**Homo sapiens Androglobin (ADGB) [Q8N7X0]**

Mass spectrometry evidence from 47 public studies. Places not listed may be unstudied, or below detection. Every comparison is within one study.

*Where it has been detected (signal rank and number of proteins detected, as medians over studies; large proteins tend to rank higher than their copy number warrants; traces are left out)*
- skeletal muscle myotubes | #500 of 3600 (1 study)
- SW1463 cells | #1900 of 8600 (1 study)
- hCMEC/D3 cells | #1200 of 3200 (1 study)
- sperm | #1500 of 3600 (6 studies, 720 to 2700)
- HT-29 cells | #2500 of 9400 (2 studies, 1600 to 3500)
- nasal epithelium ALI culture | #1700 of 4300 (1 study)
- nasal epithelium ALI culture (Homo sapiens with Severe acute respiratory syndrome coronavirus 2) | #1800 of 4300 (1 study)
- coronary artery endothelial cells | #2000 of 4800 (1 study)
- H4 neuroglioma cells | #1700 of 3500 (1 study)
- colon organoids | #2700 of 7500 (1 study)
- THP-1 macrophages | #1800 of 3300 (2 studies, 670 to 3000)
- A431 cells | #2900 of 7900 (1 study)
- interventricular septum | #2700 of 5400 (1 study)
- valve interstitial cells | #3300 of 7600 (1 study)
- frontal cortex | #2500 of 4100 (1 study)
- HEL cells | #2900 of 5500 (1 study)
- Jurkat cells | #3400 of 7500 (3 studies, 1300 to 3500)
- IMR-90 cells | #3600 of 8100 (1 study)
- HEK293 cells | #3500 of 7300 (5 studies, 2900 to 5200)
- lymphoma cell lines | #4000 of 9100 (1 study)
- MM.1S cells | #3600 of 6200 (2 studies, 3500 to 3700)
- U2OS cells | #4300 of 8700 (1 study)
- iPSC-derived astrocytes | #3900 of 6900 (2 studies, 3000 to 4800)
- melanoma cells | #4400 of 7400 (1 study)
- BLM cells | #4500 of 7700 (1 study)
- iPSC-derived endothelial cells | #4300 of 6700 (1 study)
- MelJuSo cells | #4500 of 6700 (1 study)
- H441 cells | #4900 of 7600 (1 study)
- leukemic stem/progenitor cells | #5400 of 7800 (1 study)
- ovarian tumor | #5900 of 8900 (1 study)

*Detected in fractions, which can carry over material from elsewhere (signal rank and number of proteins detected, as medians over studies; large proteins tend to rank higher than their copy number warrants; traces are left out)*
- U2OS cells, chromatin | #410 of 3600 (2 studies, 200 to 620)
- foreskin fibroblasts, cytoplasm | #830 of 5900 (1 study)

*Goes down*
- migrasomes purified from human 786-O renal carcinoma cells | ITM2B knockdown vs control | 1.8-fold (n=3)
- human IMR90 lung fibroblasts | replicative senescence vs proliferative cells | 1.5-fold (n=4)

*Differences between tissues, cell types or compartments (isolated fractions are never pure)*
- laser-microdissected epithelial cells from human fallopian tube lesions and high-grade serous carcinoma | FOXJ1-positive vs FOXJ1-negative epithelium | 1.8-fold higher (n=25)
- Homo sapiens foreskin fibroblasts | nuclear vs cytoplasmic fraction, mock-infected | 1.7-fold lower (n=3)
- Homo sapiens | HUVECs vs iPSCs | 4.8-fold lower (n=3)

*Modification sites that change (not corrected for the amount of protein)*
- T1333 phosphorylation (Q8N7X0): human Jurkat T cells | activation for 6 h vs unstimulated | 1.8-fold lower (n=3)